## Anionic metabolites in cecal contents of mice fed a fiber-free diet

Cecal contents from female BALB/c mice housed under specific-pathogen-free conditions and fed a fiber-free diet for 40 days were freeze-dried, extracted and analysed by capillary electrophoresis–mass spectrometry in negative ion mode. This mode captures organic acids, including the short-chain fatty acids produced when gut bacteria ferment carbohydrates and amino acids.

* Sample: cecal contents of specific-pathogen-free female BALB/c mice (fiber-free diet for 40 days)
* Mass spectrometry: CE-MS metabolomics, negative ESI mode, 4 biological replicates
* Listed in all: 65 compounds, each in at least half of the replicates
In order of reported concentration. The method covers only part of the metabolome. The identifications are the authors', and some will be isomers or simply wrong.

* Butyric acid
* Propionic acid
* Cholic acid
* Valeric acid
* Lactic acid
* 4-Methyl-2-oxopentanoic acid
* Isovaleric acid
* Succinic acid
* S-Sulfocysteine
* 2-Oxoglutaric acid
* Glycolic acid
* Glyceric acid
* Nicotinic acid
* 2-Oxoisovaleric acid
* Taurocholic acid
* N-Acetylneuraminic acid
* 4-Methylthio-2-oxobutanoic acid
* Glutaric acid
* Orotic acid
* 3-(4-Hydroxyphenyl)propionic acid
* Pantothenic acid
* Uric acid
* Lauric acid
* Ferulic acid
* N-Acetylaspartic acid
* Malic acid
* N-Acetylglutamic acid
* Glucuronic acid
* Phenylpyruvic acid
* Isethionic acid
* Carbamoylaspartic acid
* N-Acetylmuramic acid
* Fumaric acid
* Nonanoic acid
* Hexanoic acid
* 2-Hydroxyglutaric acid
* 4-Hydroxybenzoic acid
* Dihydroorotic acid
* Quinic acid
* 3-Hydroxybutyric acid
* 6-Hydroxyhexanoic acid
* Azelaic acid
* Cysteic acid
* N-Formylmethionine
* Malonic acid
* Glycocholic acid
* Decanoic acid
* 4-Acetylbutyric acid
* N-Acetylmethionine
* Heptanoic acid
* Citric acid
* 2-Hydroxypentanoic acid
* Quinolinic acid
* Octanoic acid
* 2-Hydroxybutyric acid
* 4-Pyridoxic acid
* Dodecanedioic acid
* Undecanoic acid
* Sebacic acid
* FAD
* UMP
* N-Acetylleucine
* dTMP
* Citraconic acid
* CMP

Butyrate and propionate are the most abundant of the measured anions, followed by cholic acid and valerate. Branched-chain keto acids and isovalerate, which come from amino acid fermentation, are also prominent.